# Palmitoyltransferase PFA3 (PFA3), Saccharomyces cerevisiae [P42836]

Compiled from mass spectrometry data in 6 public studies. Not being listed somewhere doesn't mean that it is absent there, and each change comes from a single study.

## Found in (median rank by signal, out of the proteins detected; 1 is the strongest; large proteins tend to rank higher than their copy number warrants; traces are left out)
* cultured cells: #2500 of 5100 (2 studies, 930 to 4000)

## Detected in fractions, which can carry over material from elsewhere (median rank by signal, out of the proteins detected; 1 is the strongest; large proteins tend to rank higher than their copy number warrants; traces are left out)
* cultured cells, vacuolar membrane: #600 of 2600 (1 study)

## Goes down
* desiccated and rehydrated soluble fraction vs total lysate — clarified lysate of Saccharomyces cerevisiae BY4742 cells from log-phase culture — 3.5-fold (n=3)
* 37 °C vs 23 °C in wild type — mitochondria isolated from Saccharomyces cerevisiae YPH499 cells — 3.1-fold (n=4)

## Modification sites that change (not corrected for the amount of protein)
* S322 phosphorylation (P42836): rapamycin for 1 h vs untreated, in npr1 deletion cells — Saccharomyces cerevisiae cells grown in synthetic dextrose complete medium — 1.8-fold lower (n=3)
* T318 and/or S322 phosphorylation (P42836): nitrogen starvation vs exponential growth, wild type — Saccharomyces cerevisiae wild-type cells grown in synthetic dextrose complete medium — 1.5-fold lower (n=6)